Title: Arabidopsis thaliana CAR1 (Protein C2-DOMAIN ABA-RELATED 1)

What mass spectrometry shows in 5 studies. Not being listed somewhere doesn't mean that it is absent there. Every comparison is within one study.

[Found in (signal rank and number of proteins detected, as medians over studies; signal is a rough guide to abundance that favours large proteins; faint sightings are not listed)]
- root [no. 3100 of 5700 (4 studies, 2300 to 4900)]
- cell suspension culture [no. 3300 of 4800 (1 study)]

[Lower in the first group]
- shoots of Arabidopsis thaliana seedlings; 48 h phosphate resupply vs continued phosphate starvation: 2.4-fold (n=4)